== Serum small molecules in fasted diabetic versus fasted healthy dogs, negative-mode LC-MS ==

Serum from fasted pet dogs with naturally occurring diabetes was compared with serum from fasted healthy dogs, breed-matched where possible, in negative ionization mode. Insulin deficiency raises blood glucose and shifts fuel use toward amino acid and fat breakdown; affected dogs may also be receiving insulin or other drugs.

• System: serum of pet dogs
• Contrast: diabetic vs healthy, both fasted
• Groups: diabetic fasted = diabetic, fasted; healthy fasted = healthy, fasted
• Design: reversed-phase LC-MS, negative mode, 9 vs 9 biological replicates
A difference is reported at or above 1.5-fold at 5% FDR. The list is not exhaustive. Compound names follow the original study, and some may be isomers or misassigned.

Of 162 compounds tested, 18 were higher and 4 lower in “diabetic fasted” than in “healthy fasted”.

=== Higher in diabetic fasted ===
Disaccharide: 5.1-fold; Creatine: 3.5-fold; 2-Hydroxyisobutyric acid: 3.4-fold; Sarcosine or beta-Alanine: 3.2-fold; Ascorbic acid: 3.1-fold; N-alpha-Acetyllysine: 2.7-fold; 3-Methyl-2-oxovaleric acid: 2.7-fold; Glyceric acid: 2.2-fold; Valine: 2.1-fold; Citramalic acid: 2.1-fold; Uridine: 2-fold; Gluconic acid or Gulonolactone: 2-fold; N-Acetylglutamic acid: 1.8-fold; Leucine: 1.7-fold; N-Acetylserine: 1.7-fold; Glucose or Fructose: 1.7-fold.
Phosphocholine: 1.7-fold; N-Acetylmannosamine: 1.6-fold.

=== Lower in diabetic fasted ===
UMP: 4.2-fold; Threonine or Homoserine: 2.6-fold; Carnosine: 1.8-fold; Glutamine: 1.6-fold.

Branched-chain amino acids valine and leucine and the isoleucine-derived keto acid 3-methyl-2-oxovaleric acid are higher in diabetic serum, as are glucose, gluconic acid, disaccharide and 2-hydroxyisobutyric acid. The decrease in the feature annotated as 2-deoxygalactose or fructose or glucose could reflect 1,5-anhydroglucitol, which has the same formula as 2-deoxygalactose. The roughly 100-fold drop in AMP is unusually large; serum nucleotides mostly come from blood cells during clotting, so handling may contribute.